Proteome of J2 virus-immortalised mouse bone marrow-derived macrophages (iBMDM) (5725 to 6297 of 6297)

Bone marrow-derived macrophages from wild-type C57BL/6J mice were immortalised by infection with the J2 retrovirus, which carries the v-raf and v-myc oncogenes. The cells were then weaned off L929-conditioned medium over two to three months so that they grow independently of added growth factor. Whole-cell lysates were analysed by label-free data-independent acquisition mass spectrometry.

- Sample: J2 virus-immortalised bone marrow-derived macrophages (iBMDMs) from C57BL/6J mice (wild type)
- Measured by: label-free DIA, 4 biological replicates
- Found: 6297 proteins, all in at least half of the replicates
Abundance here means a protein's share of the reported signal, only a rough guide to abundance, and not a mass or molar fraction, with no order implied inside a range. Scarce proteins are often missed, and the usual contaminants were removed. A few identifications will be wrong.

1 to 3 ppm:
- Abhd15, Protein ABHD15
- Abhd17c, Alpha/beta hydrolase domain-containing protein 17C
- Acod1, Cis-aconitate decarboxylase
- Adcy7, Adenylate cyclase type 7
- Aebp2, Zinc finger protein AEBP2
- Aen, Apoptosis-enhancing nuclease
- Alg14, UDP-N-acetylglucosamine transferase subunit ALG14
- Alkbh1, Nucleic acid dioxygenase ALKBH1
- Amotl1, Angiomotin-like protein 1
- Anapc10, Anaphase-promoting complex subunit 10
- Anapc11, Anaphase-promoting complex subunit 11
- Angel2, Protein angel homolog 2
- Ankrd27, Ankyrin repeat domain-containing protein 27
- Ankrd54, Ankyrin repeat domain-containing protein 54
- Aoah, Acyloxyacyl hydrolase
- Aph1a, Gamma-secretase subunit APH-1A
- Aptx, Aprataxin
- Arhgap21, Rho GTPase-activating protein 21
- Arhgap35, Rho GTPase-activating protein 35
- Arhgap39, Rho GTPase-activating protein 39
- Arid5b, AT-rich interactive domain-containing protein 5B
- Atg4b, Cysteine protease ATG4B
- Atp13a2, Polyamine-transporting ATPase 13A2
- Atp13a3, Polyamine-transporting ATPase 13A3
- Atpsckmt, ATP synthase subunit C lysine N-methyltransferase
- Atxn1, Ataxin-1
- Atxn7l3, Ataxin-7-like protein 3
- B3gat3, Galactosylgalactosylxylosylprotein 3-beta-glucuronosyltransferase 3
- B4gat1, Beta-1,4-glucuronyltransferase 1
- Bclaf3, BCLAF1 and THRAP3 family member 3
- Bicral, BRD4-interacting chromatin-remodeling complex-associated protein-like
- Birc5, Baculoviral IAP repeat-containing protein 5
- Blm, RecQ-like DNA helicase BLM
- Bltp1, Bridge-like lipid transfer protein family member 1
- Bora, Protein aurora borealis
- Bsn, Protein bassoon
- C1galt1, Glycoprotein-N-acetylgalactosamine 3-beta-galactosyltransferase 1
- Camsap2, Calmodulin-regulated spectrin-associated protein 2
- Card19, Caspase recruitment domain-containing protein 19
- Caskin2, Caskin-2
- Cbx2, Chromobox protein homolog 2
- Ccdc61, Centrosomal protein CCDC61
- Ccndbp1, Cyclin-D1-binding protein 1
- Cd33, Myeloid cell surface antigen CD33
- Cd82, CD82 antigen
- Cdc45, Cell division control protein 45 homolog
- Cdc7, Cell division cycle 7-related protein kinase
- Cdca7, Cell division cycle-associated protein 7
- Cdk5rap2, CDK5 regulatory subunit-associated protein 2
- Ceacam1, Cell adhesion molecule CEACAM1
- Cep97, Centrosomal protein of 97 kDa
- Cfl2, Cofilin-2
- Chchd4, Mitochondrial intermembrane space import and assembly protein 40
- Clasrp, CLK4-associating serine/arginine rich protein
- Clk2, Dual specificity protein kinase CLK2
- Cmtr2, Cap-specific mRNA (nucleoside-2'-O-)-methyltransferase 2
- Cop1, E3 ubiquitin-protein ligase COP1
- Cpe, Carboxypeptidase E
- Crbn, Protein cereblon
- Cry2, Cryptochrome-2
- Crybg3, Beta/gamma crystallin domain-containing protein 3
- Csf2rb2/Csf2rb, Interleukin-3 receptor class 2 subunit beta
- Csnk1g1/Csnk1g3, Casein kinase I isoform gamma-1
- Ctnnb1, Catenin beta-1
- Daxx, Death domain-associated protein 6
- Dcaf6, DDB1- and CUL4-associated factor 6
- Dennd1b, DENN domain-containing protein 1B
- Dgkd, Diacylglycerol kinase delta
- Dhx40, Probable ATP-dependent RNA helicase DHX40
- Dipk2a, Divergent protein kinase domain 2A
- Dnajc15, DnaJ homolog subfamily C member 15
- Dnajc5, DnaJ homolog subfamily C member 5
- Dop1b, Protein DOP1B
- Dpagt1, UDP-N-acetylglucosamine--dolichyl-phosphate N-acetylglucosaminephosphotransferase
- Dpy30, Protein dpy-30 homolog
- Eaf1, ELL-associated factor 1
- Eif2ak3, Eukaryotic translation initiation factor 2-alpha kinase 3
- Eif2d, Eukaryotic translation initiation factor 2D
- Epdr1, Mammalian ependymin-related protein 1
- Etfbkmt, Electron transfer flavoprotein beta subunit lysine methyltransferase
- Evi5, Ecotropic viral integration site 5 protein
- Fam107b, Protein FAM107B
- Fam117b, Protein FAM117B
- Fancd2, Fanconi anemia group D2 protein homolog
- Farp2, FERM, ARHGEF and pleckstrin domain-containing protein 2
- Fastkd1, FAST kinase domain-containing protein 1, mitochondrial
- Fbxl19, F-box/LRR-repeat protein 19
- Fbxo11, F-box only protein 11
- Fbxo21, F-box only protein 21
- Fbxo6, F-box only protein 6
- Fgd6, FYVE, RhoGEF and PH domain-containing protein 6
- Fignl1, Fidgetin-like protein 1
- Filip1l, Filamin A-interacting protein 1-like
- Foxo3, Forkhead box protein O3
- Foxred2, FAD-dependent oxidoreductase domain-containing protein 2
- Fut11, GDP-fucose protein O-fucosyltransferase 4
- Fzr1, Fizzy-related protein homolog
- Gabpb1, GA-binding protein subunit beta-1
- Gdpgp1, GDP-D-glucose phosphorylase 1
- Gen1, Flap endonuclease GEN homolog 1
- Gins2, DNA replication complex GINS protein PSF2
- Glce, D-glucuronyl C5-epimerase
- Gna12, Guanine nucleotide-binding protein subunit alpha-12
- Gpatch2, G patch domain-containing protein 2
- Gpr107, Protein GPR107
- Gpr89, Golgi pH regulator
- Gpsm1, G-protein-signaling modulator 1
- Grm1, Metabotropic glutamate receptor 1
- Hacl1, 2-hydroxyacyl-CoA lyase 1
- Hdac10, Polyamine deacetylase HDAC10
- Hdac3, Histone deacetylase 3
- Hdac8, Histone deacetylase 8
- Helz, Probable helicase with zinc finger domain
- Hmg20b, SWI/SNF-related matrix-associated actin-dependent regulator of chromatin subfamily E member 1-related
- Homer3, Homer protein homolog 3
- Hps3, BLOC-2 complex member HPS3
- Ice2, Little elongation complex subunit 2
- Ikbke, Inhibitor of nuclear factor kappa-B kinase subunit epsilon
- Il1rn, Interleukin-1 receptor antagonist protein
- Ina, Alpha-internexin
- Ing3, Inhibitor of growth protein 3
- Ino80d, INO80 complex subunit D
- Isoc2b, Isochorismatase domain-containing protein 2B
- Itfg1, T-cell immunomodulatory protein
- Jmy, Junction-mediating and -regulatory protein
- Kbtbd4, Kelch repeat and BTB domain-containing protein 4
- Kct2, Keratinocyte-associated transmembrane protein 2
- Kdm4c, Lysine-specific demethylase 4C
- Khnyn, Protein KHNYN
- Kiaa0319l, Dyslexia-associated protein KIAA0319-like protein
- Klhdc10, Kelch domain-containing protein 10
- Kmt5a, N-lysine methyltransferase KMT5A
- Krit1, Krev interaction trapped protein 1
- L3hypdh, Trans-L-3-hydroxyproline dehydratase
- Lcmt2, tRNA wybutosine-synthesizing protein 4
- Leng1, Leukocyte receptor cluster member 1 homolog
- Lin28b, Protein lin-28 homolog B
- Lpgat1, Acyl-CoA:lysophosphatidylglycerol acyltransferase 1
- Lrrc8c, Volume-regulated anion channel subunit LRRC8C
- Man1a1, Mannosyl-oligosaccharide 1,2-alpha-mannosidase IA
- Map2k5, Dual specificity mitogen-activated protein kinase kinase 5
- Mapda, N6-Methyl-AMP deaminase
- Mast3, Microtubule-associated serine/threonine-protein kinase 3
- Mau2, MAU2 chromatid cohesion factor homolog
- Mboat7, Membrane-bound acylglycerophosphatidylinositol O-acyltransferase MBOAT7
- Mcm9, DNA helicase MCM9
- Med26, Mediator of RNA polymerase II transcription subunit 26
- Med31, Mediator of RNA polymerase II transcription subunit 31
- Mef2c, Myocyte-specific enhancer factor 2C
- Micall1, MICAL-like protein 1
- Mis12, Protein MIS12 homolog
- Mllt3, Protein AF-9
- Mlxip, MLX-interacting protein
- Mlycd, Malonyl-CoA decarboxylase, mitochondrial
- Mon1b, Vacuolar fusion protein MON1 homolog B
- Mprip, Myosin phosphatase Rho-interacting protein
- Msl2, E3 ubiquitin-protein ligase MSL2
- Mtfmt, Methionyl-tRNA formyltransferase, mitochondrial
- Mtmr10, Myotubularin-related protein 10
- Mtmr12, Myotubularin-related protein 12
- Mxi1, Max-interacting protein 1
- Mybl2, Myb-related protein B
- Myo19, Unconventional myosin-XIX
- Nab1, NGFI-A-binding protein 1
- Nacc2, Nucleus accumbens-associated protein 2
- Naip2, Baculoviral IAP repeat-containing protein 1b
- Nat2, Arylamine N-acetyltransferase 2
- Ncoa2, Nuclear receptor coactivator 2
- Nek1, Serine/threonine-protein kinase Nek1
- Nfat5, Nuclear factor of activated T-cells 5
- Ngly1, Peptide-N(4)-(N-acetyl-beta-glucosaminyl)asparagine amidase
- Nlrp1a, NACHT, LRR and PYD domains-containing protein 1a
- Npat, Protein NPAT
- Nrros, Transforming growth factor beta activator LRRC33
- Nsmce1, Non-structural maintenance of chromosomes element 1 homolog
- Nthl1, Endonuclease III-like protein 1
- Nudt12, NAD-capped RNA hydrolase NUDT12
- Nuf2, Kinetochore protein Nuf2
- Oasl2, 2'-5'-oligoadenylate synthase-like protein 2
- Ofd1, Centriole and centriolar satellite protein OFD1
- Oma1, Metalloendopeptidase OMA1, mitochondrial
- Osbpl10, Oxysterol-binding protein-related protein 10
- Pagr1a, PAXIP1-associated glutamate-rich protein 1A
- Pank1, Pantothenate kinase 1
- Papolg, Poly(A) polymerase gamma
- Pcgf2/Bmi1, Polycomb group RING finger protein 2
- Pde4a, 3',5'-cyclic-AMP phosphodiesterase 4A
- Pde4dip, Myomegalin
- Pfkfb2, 6-phosphofructo-2-kinase/fructose-2,6-bisphosphatase 2
- Phf11, PHD finger protein 11
- Phf21a, PHD finger protein 21A
- Phlpp1, PH domain leucine-rich repeat-containing protein phosphatase 1
- Pi4k2b, Phosphatidylinositol 4-kinase type 2-beta
- Pign, GPI ethanolamine phosphate transferase 1
- Pik3cb, Phosphatidylinositol 4,5-bisphosphate 3-kinase catalytic subunit beta isoform
- Pitpnm1, Membrane-associated phosphatidylinositol transfer protein 1
- Pja1, E3 ubiquitin-protein ligase Praja-1
- Plekhb2, Pleckstrin homology domain-containing family B member 2
- Pnpla6, Patatin-like phospholipase domain-containing protein 6
- Polg, DNA polymerase subunit gamma-1
- Polr3g, DNA-directed RNA polymerase III subunit RPC7
- Pomgnt2, Protein O-linked-mannose beta-1,4-N-acetylglucosaminyltransferase 2
- Ppp1r13b, Apoptosis-stimulating of p53 protein 1
- Prkd3, Serine/threonine-protein kinase D3
- Ptdss1, Phosphatidylserine synthase 1
- Pttg1, Securin
- Q8C3W1, Uncharacterized protein C1orf198 homolog
- R3hcc1, R3H and coiled-coil domain-containing protein 1
- R3hcc1l, Coiled-coil domain-containing protein R3HCC1L
- Rab20, Ras-related protein Rab-20
- Rab2b, Ras-related protein Rab-2B
- Rab7b, Ras-related protein Rab-7b
- Rad54l, DNA repair and recombination protein RAD54-like
- Rai14, Ankycorbin
- Rasa4, Ras GTPase-activating protein 4
- Rassf5, Ras association domain-containing protein 5
- Rbsn, Rabenosyn-5
- Rchy1, RING finger and CHY zinc finger domain-containing protein 1
- Resf1, Retroelement silencing factor 1
- Retreg2, Reticulophagy regulator 2
- Rexo1, RNA exonuclease 1 homolog
- Rgl2, Ral guanine nucleotide dissociation stimulator-like 2
- Rgs1, Regulator of G-protein signaling 1
- Rhbdf2, Inactive rhomboid protein 2
- Rictor, Rapamycin-insensitive companion of mTOR
- Rnf130, E3 ubiquitin-protein ligase RNF130
- Rnf170, E3 ubiquitin-protein ligase RNF170
- Rnf41, E3 ubiquitin-protein ligase NRDP1
- Rnf5, E3 ubiquitin-protein ligase RNF5
- Rras, Ras-related protein R-Ras
- Rubcnl, Protein associated with UVRAG as autophagy enhancer
- Rufy4, RUN and FYVE domain-containing protein 4
- Runx3, Runt-related transcription factor 3
- Rwdd2b, RWD domain-containing protein 2B
- Sec14l1, SEC14-like protein 1
- Secisbp2l, Selenocysteine insertion sequence-binding protein 2-like
- Selenoo, Protein adenylyltransferase SelO, mitochondrial
- Selenos, Selenoprotein S
- Sema4d, Semaphorin-4D
- Sirt6, NAD-dependent protein deacylase sirtuin-6
- Slc30a5, Proton-coupled zinc antiporter SLC30A5
- Smad5, Mothers against decapentaplegic homolog 5
- Smyd2, N-lysine methyltransferase SMYD2
- Snx10, Sorting nexin-10
- Spice1, Spindle and centriole-associated protein 1
- Spire1, Protein spire homolog 1
- Spred1, Sprouty-related, EVH1 domain-containing protein 1
- Spsb2, SPRY domain-containing SOCS box protein 2
- Sra1, Steroid receptor RNA activator 1
- Srek1ip1, Protein SREK1IP1
- Stard9, StAR-related lipid transfer protein 9
- Stk16, Serine/threonine-protein kinase 16
- Suv39h2, Histone-lysine N-methyltransferase SUV39H2
- Synj2, Synaptojanin-2
- Szt2, KICSTOR complex protein SZT2
- Taf1a, TATA box-binding protein-associated factor RNA polymerase I subunit A
- Taf3, Transcription initiation factor TFIID subunit 3
- Taf7, Transcription initiation factor TFIID subunit 7
- Tasor2, Protein TASOR 2
- Tbc1d20, TBC1 domain family member 20
- Tbc1d2b, TBC1 domain family member 2B
- Tepsin, AP-4 complex accessory subunit Tepsin
- Terf1, Telomeric repeat-binding factor 1
- Tex2, Testis-expressed protein 2
- Tgif1, Homeobox protein TGIF1
- Tk1, Thymidine kinase, cytosolic
- Tm2d2, TM2 domain-containing protein 2
- Tmco6, Transmembrane and coiled-coil domain-containing protein 6
- Tmem129, E3 ubiquitin-protein ligase TM129
- Tmem168, Transmembrane protein 168
- Tmem179b, Transmembrane protein 179B
- Tmem63a, Mechanosensitive cation channel TMEM63A
- Tnip2, TNFAIP3-interacting protein 2
- Tp53bp2, Apoptosis-stimulating of p53 protein 2
- Tp53inp2, Tumor protein p53-inducible nuclear protein 2
- Tpgs1, Tubulin polyglutamylase complex subunit 1
- Tpst1, Protein-tyrosine sulfotransferase 1
- Trdmt1, tRNA (cytosine(38)-C(5))-methyltransferase
- Trim21, E3 ubiquitin-protein ligase TRIM21
- Trim26, Tripartite motif-containing protein 26
- Trim35, E3 ubiquitin-protein ligase TRIM35
- Trit1, tRNA dimethylallyltransferase
- Tst, Thiosulfate sulfurtransferase
- Tstd2, Thiosulfate sulfurtransferase/rhodanese-like domain-containing protein 2
- Ttc21b, Tetratricopeptide repeat protein 21B
- Ttc33, Tetratricopeptide repeat protein 33
- Ttc7b, Tetratricopeptide repeat protein 7B
- Ttpal, Alpha-tocopherol transfer protein-like
- Tuft1, Tuftelin
- Tulp3, Tubby-related protein 3
- Tusc3, Dolichyl-diphosphooligosaccharide--protein glycosyltransferase subunit TUSC3
- Txndc16, Thioredoxin domain-containing protein 16
- Txnl4a, Thioredoxin-like protein 4A
- Ube2j1, Ubiquitin-conjugating enzyme E2 J1
- Usb1, U6 snRNA phosphodiesterase 1
- Usp28, Ubiquitin carboxyl-terminal hydrolase 28
- Usp40, Ubiquitin carboxyl-terminal hydrolase 40
- Usp46, Ubiquitin carboxyl-terminal hydrolase 46
- Vav2, Guanine nucleotide exchange factor VAV2
- Vhl, von Hippel-Lindau disease tumor suppressor
- Wdr47, WD repeat-containing protein 47
- Wdr54, WD repeat-containing protein 54
- Wdr90, WD repeat-containing protein 90
- Whr1, Winged helix repair factor 1
- Xiap, E3 ubiquitin-protein ligase XIAP
- Zdhhc20, Palmitoyltransferase ZDHHC20
- Zdhhc21, Palmitoyltransferase ZDHHC21
- Zfp64, Zinc finger protein 64
- Zfp646, Zinc finger protein 646
- Zfyve27, Protrudin
- Zkscan3, Zinc finger protein with KRAB and SCAN domains 3
- Znf280d, Zinc finger protein 280D
- Znf511, Zinc finger protein 511
- Znf865, Zinc finger protein 865
- Znhit3, Zinc finger HIT domain-containing protein 3
- Zscan21, Zinc finger and SCAN domain-containing protein 21

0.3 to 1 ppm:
- Aamdc, Mth938 domain-containing protein
- Aatk, Serine/threonine-protein kinase LMTK1
- Abcc3, ATP-binding cassette sub-family C member 3
- Abhd5, 1-acylglycerol-3-phosphate O-acyltransferase ABHD5
- Abl1, Tyrosine-protein kinase ABL1
- Ace, Angiotensin-converting enzyme
- Adgrl2, Adhesion G protein-coupled receptor L2
- Agap1, Arf-GAP with GTPase, ANK repeat and PH domain-containing protein 1
- Aggf1, Angiogenic factor with G patch and FHA domains 1
- Ammecr1l/Ammecr1, AMMECR1-like protein
- Ankib1, Ankyrin repeat and IBR domain-containing protein 1
- Ankrd11, Ankyrin repeat domain-containing protein 11
- Ap1s3, AP-1 complex subunit sigma-3
- Apbb2, Amyloid beta precursor protein binding family B member 2
- Apex2, DNA-(apurinic or apyrimidinic site) endonuclease 2
- App, Amyloid-beta precursor protein
- Arl15, ADP-ribosylation factor-like protein 15
- Arl6, ADP-ribosylation factor-like protein 6
- Armc5, Armadillo repeat-containing protein 5
- Atg14, Beclin 1-associated autophagy-related key regulator
- B3galnt2, UDP-GalNAc:beta-1,3-N-acetylgalactosaminyltransferase 2
- Bend3, BEN domain-containing protein 3
- Bloc1s6, Biogenesis of lysosome-related organelles complex 1 subunit 6
- Bltp2, Bridge-like lipid transfer protein family member 2
- Bnip3, BCL2/adenovirus E1B 19 kDa protein-interacting protein 3
- Brf1, Transcription factor IIIB 90 kDa subunit
- Brk1, Protein BRICK1
- Capn15, Calpain-15
- Cenpi, Centromere protein I
- Cenpq, Centromere protein Q
- Cenpt, Centromere protein T
- Cep68, Centrosomal protein of 68 kDa
- Cgrrf1, Cell growth regulator with RING finger domain protein 1
- Chfr, E3 ubiquitin-protein ligase CHFR
- Ckap2, Cytoskeleton-associated protein 2
- Clcn6, H(+)/Cl(-) exchange transporter 6
- Clec12a, C-type lectin domain family 12 member A
- Clec5a, C-type lectin domain family 5 member A
- Clip2, CAP-Gly domain-containing linker protein 2
- Clspn, Claspin
- Cnnm4, Metal transporter CNNM4
- Cntrob, Centrobin
- Coq8a, Atypical kinase COQ8A, mitochondrial
- Cox10, Protoheme IX farnesyltransferase, mitochondrial
- Cox11, Cytochrome c oxidase assembly protein COX11, mitochondrial
- Cry1, Cryptochrome-1
- Cyb5d2, Neuferricin
- Dapk3, Death-associated protein kinase 3
- Dcp1b, mRNA-decapping enzyme 1B
- Dgcr6, Protein DGCR6
- Dip2a, Disco-interacting protein 2 homolog A
- Dmxl2, DmX-like protein 2
- Dnajc25, DnaJ homolog subfamily C member 25
- Dnmt3b, DNA (cytosine-5)-methyltransferase 3B
- Dpy19l1, Protein C-mannosyl-transferase DPY19L1
- Dse, Dermatan-sulfate epimerase
- Dtx2, Probable E3 ubiquitin-protein ligase DTX2
- Dxo, Decapping and exoribonuclease protein
- Dym, Dymeclin
- E2f8, Transcription factor E2F8
- Efr3b, Protein EFR3 homolog B
- Eme1, Structure-specific endonuclease subunit EME1
- Emsy, BRCA2-interacting transcriptional repressor EMSY
- Epm2aip1, EPM2A-interacting protein 1
- Espnl, Espin-like protein
- Fam193b, Protein FAM193B
- Fam53b, Protein FAM53B
- Fbln1, Fibulin-1
- Fchsd2, F-BAR and double SH3 domains protein 2
- Fem1aa, Protein fem-1 homolog A-A
- Ferry3, FERRY endosomal RAB5 effector complex subunit 3
- Fez2, Fasciculation and elongation protein zeta-2
- Fgd4, FYVE, RhoGEF and PH domain-containing protein 4
- Fhip1b, FHF complex subunit HOOK-interacting protein 1B
- Fkrp, Ribitol 5-phosphate transferase FKRP
- Foxp4, Forkhead box protein P4
- Galnt6, Polypeptide N-acetylgalactosaminyltransferase 6
- Gbp3, Guanylate-binding protein 3
- Gmnn, Geminin
- Gramd1b, Protein Aster-B
- Gstt2, Glutathione S-transferase theta-2
- H2-T23, H-2 class I histocompatibility antigen, D-37 alpha chain
- Habp4, Intracellular hyaluronan-binding protein 4
- Haus2, HAUS augmin-like complex subunit 2
- Hint3, Adenosine 5'-monophosphoramidase HINT3
- Ice1, Little elongation complex subunit 1
- Ifit3, Interferon-induced protein with tetratricopeptide repeats 3
- Igf1r, Insulin-like growth factor 1 receptor
- Il10rb, Interleukin-10 receptor subunit beta
- Inpp4a, Inositol polyphosphate-4-phosphatase type I A
- Iqce, IQ domain-containing protein E
- Itgb1bp1, Integrin beta-1-binding protein 1
- Itgb7, Integrin beta-7
- Itpr2, Inositol 1,4,5-trisphosphate-gated calcium channel ITPR2
- Itprip, Inositol 1,4,5-trisphosphate receptor-interacting protein
- Itpripl2, Inositol 1,4,5-trisphosphate receptor-interacting protein-like 2
- Jmjd7, Bifunctional peptidase and (3S)-lysyl hydroxylase Jmjd7
- Kat14, Cysteine-rich protein 2-binding protein
- Katnb1, Katanin p80 WD40 repeat-containing subunit B1
- Katnbl1, KATNB1-like protein 1
- Kcnj2, Inward rectifier potassium channel 2
- Kif18a, Kinesin-like protein KIF18A
- Klhdc3, Kelch domain-containing protein 3
- Klhl42, Kelch-like protein 42
- Lair1, Leukocyte-associated immunoglobulin-like receptor 1
- Lats1, Serine/threonine-protein kinase LATS1
- Lin9, Protein lin-9 homolog
- Lpin1, Phosphatidate phosphatase LPIN1
- Lrrc8a, Volume-regulated anion channel subunit LRRC8A
- Ly96, Lymphocyte antigen 96
- Lztr1, Leucine-zipper-like transcriptional regulator 1
- Map3k11, Mitogen-activated protein kinase kinase kinase 11
- Map3k3, Mitogen-activated protein kinase kinase kinase 3
- Mcfd2, Multiple coagulation factor deficiency protein 2 homolog
- Mcm8, DNA helicase MCM8
- Med27, Mediator of RNA polymerase II transcription subunit 27
- Mif4gd, MIF4G domain-containing protein
- Mitf, Microphthalmia-associated transcription factor
- Mocs1, Molybdenum cofactor biosynthesis protein 1
- Msantd2, Myb/SANT-like DNA-binding domain-containing protein 2
- Msh3, DNA mismatch repair protein Msh3
- Mterf3, Transcription termination factor 3, mitochondrial
- Mtmr2, Phosphatidylinositol-3,5-bisphosphate 3-phosphatase MTMR2
- Mtnap1, Mitochondrial nucleoid-associated protein 1
- Myo10, Unconventional myosin-X
- Mysm1, Deubiquitinase MYSM1
- Ndst1, Bifunctional heparan sulfate N-deacetylase/N-sulfotransferase 1
- Neurl4, Neuralized-like protein 4
- Pacs2, Phosphofurin acidic cluster sorting protein 2
- Peli1, E3 ubiquitin-protein ligase pellino homolog 1
- Pex13, Peroxisomal membrane protein PEX13
- Phkg2, Phosphorylase b kinase gamma catalytic chain, liver/testis isoform
- Phyhd1, Phytanoyl-CoA dioxygenase domain-containing protein 1
- Pigq, Phosphatidylinositol N-acetylglucosaminyltransferase subunit Q
- Pitpnc1, Cytoplasmic phosphatidylinositol transfer protein 1
- Polr3gl, DNA-directed RNA polymerase III subunit RPC7-like
- Pop5, Ribonuclease P/MRP protein subunit POP5
- Pprc1, Peroxisome proliferator-activated receptor gamma coactivator-related protein 1
- Prkca, Protein kinase C alpha type
- Q8BGC1, UPF0489 protein C5orf22 homolog
- Q8K207, Uncharacterized protein C1orf21 homolog
- Q8R092, Protein C1orf43 homolog
- Q9D7E4, UPF0449 protein C19orf25 homolog
- Rab43, Ras-related protein Rab-43
- Ralgapa1, Ral GTPase-activating protein subunit alpha-1
- Rangrf, Ran guanine nucleotide release factor
- Rap2a, Ras-related protein Rap-2a
- Rbl2, Retinoblastoma-like protein 2
- Rcor3, REST corepressor 3
- Rest, RE1-silencing transcription factor
- Rfxap, Regulatory factor X-associated protein
- Rgl3, Ral guanine nucleotide dissociation stimulator-like 3
- Ripor1, Rho family-interacting cell polarization regulator 1
- Rit1, GTP-binding protein Rit1
- Rmi1, RecQ-mediated genome instability protein 1
- Rnf8, E3 ubiquitin-protein ligase RNF8
- Rubcn, Run domain Beclin-1-interacting and cysteine-rich domain-containing protein
- Rusc2, AP-4 complex accessory subunit RUSC2
- Samsn1, SAM domain-containing protein SAMSN-1
- Sc5d, Lathosterol oxidase
- Senp2, Sentrin-specific protease 2
- Senp8, Sentrin-specific protease 8
- Sephs2, Selenide, water dikinase 2
- Sesn2, Sestrin-2
- Setd1b, Histone-lysine N-methyltransferase SETD1B
- Setdb2, Histone-lysine N-methyltransferase SETDB2
- Shkbp1, SH3KBP1-binding protein 1
- Shpk, Sedoheptulokinase
- Sidt2, SID1 transmembrane family member 2
- Sirt3, NAD-dependent protein deacetylase sirtuin-3
- Ski, Ski oncogene
- Skp2, S-phase kinase-associated protein 2
- Slc17a5, Sialin
- Slc25a16, Solute carrier family 25 member 16
- Slc35b3, Adenosine 3'-phospho 5'-phosphosulfate transporter 2
- Slx4, Structure-specific endonuclease subunit SLX4
- Smpd1, Sphingomyelin phosphodiesterase
- Sort1, Sortilin
- Sos2, Son of sevenless homolog 2
- Spc24, Kinetochore protein Spc24
- Sprtn, DNA-dependent metalloprotease SPRTN
- Srd5a3, Polyprenal reductase
- Styx, Serine/threonine/tyrosine-interacting protein
- Taf1b, TATA box-binding protein-associated factor RNA polymerase I subunit B
- Tars3, Threonine--tRNA ligase 2, cytoplasmic
- Tasor, Protein TASOR
- Tbc1d31, TBC1 domain family member 31
- Tgfbrap1, Transforming growth factor-beta receptor-associated protein 1
- Thnsl1, Threonine synthase-like 1
- Ticrr, Treslin
- Timm10b, Mitochondrial import inner membrane translocase subunit Tim10 B
- Tle5, TLE family member 5
- Tmem161a, Transmembrane protein 161A
- Tmem59, Transmembrane protein 59
- Tonsl, Tonsoku-like protein
- Trmt13, tRNA:m(4)X modification enzyme TRM13 homolog
- Ttc3, E3 ubiquitin-protein ligase TTC3
- Twsg1, Twisted gastrulation protein homolog 1
- Uaca, Uveal autoantigen with coiled-coil domains and ankyrin repeats
- Uap1, UDP-N-acetylhexosamine pyrophosphorylase
- Ube2g1, Ubiquitin-conjugating enzyme E2 G1
- Vezt, Vezatin
- Vgll4, Transcription cofactor vestigial-like protein 4
- Wdtc1, WD and tetratricopeptide repeats protein 1
- Wee1, Wee1-like protein kinase
- Wwp1, NEDD4-like E3 ubiquitin-protein ligase WWP1
- Xpr1, Solute carrier family 53 member 1
- Zcchc2, Zinc finger CCHC domain-containing protein 2
- Zdhhc3, Palmitoyltransferase ZDHHC3
- Zfhx3, Zinc finger homeobox protein 3
- Zfp292, Zinc finger protein 292
- Zfp62, Zinc finger protein 62
- Zhx1, Zinc fingers and homeoboxes protein 1
- Znf146, Zinc finger protein OZF
- Znf318, Zinc finger protein 318
- Znf451, E3 SUMO-protein ligase ZNF451
- Zzz3, ZZ-type zinc finger-containing protein 3

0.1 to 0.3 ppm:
- Aktip, AKT-interacting protein
- Alas1, 5-aminolevulinate synthase, non-specific, mitochondrial
- Atn1, Atrophin-1
- Blzf1, Golgin-45
- Btbd1, BTB/POZ domain-containing protein 1
- Ccdc14, Coiled-coil domain-containing protein 14
- Ccne1, G1/S-specific cyclin-E1
- Cfap410, Cilia- and flagella-associated protein 410
- Cyth2, Cytohesin-2
- Dusp19, Dual specificity protein phosphatase 19
- Ect2, Protein ECT2
- Edrf1, Erythroid differentiation-related factor 1
- Esrra, Steroid hormone receptor ERR1
- Exo1, Exonuclease 1
- Fbxo45, F-box/SPRY domain-containing protein 1
- Hhex, Hematopoietically-expressed homeobox protein Hhex
- Hmgn1, Non-histone chromosomal protein HMG-14
- Klhdc2, Kelch domain-containing protein 2
- Map3k15, Mitogen-activated protein kinase kinase kinase 15
- Med9, Mediator of RNA polymerase II transcription subunit 9
- Mknk2, MAP kinase-interacting serine/threonine-protein kinase 2
- Msl1, Male-specific lethal 1 homolog
- Phf12, PHD finger protein 12
- Pias2, E3 SUMO-protein ligase PIAS2
- Pnkd, Probable thioesterase PNKD
- Rab13, Ras-related protein Rab-13
- Rnf6, E3 ubiquitin-protein ligase RNF6
- Rnft1, E3 ubiquitin-protein ligase RNFT1
- Setd5, Histone-lysine N-methyltransferase SETD5
- Snapc4, snRNA-activating protein complex subunit 4
- Snx24, Sorting nexin-24
- Ttc14, Tetratricopeptide repeat protein 14
- Ttll4, Tubulin monoglutamylase TTLL4
- Txndc11, Thioredoxin domain-containing protein 11

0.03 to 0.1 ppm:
- Aspm, Abnormal spindle-like microcephaly-associated protein homolog
- Ddx59, Probable ATP-dependent RNA helicase DDX59
- Dpy19l4, Probable C-mannosyltransferase DPY19L4
- Gnb1l, Guanine nucleotide-binding protein subunit beta-like protein 1
- Mon1a, Vacuolar fusion protein MON1 homolog A
- Triap1, TP53-regulated inhibitor of apoptosis 1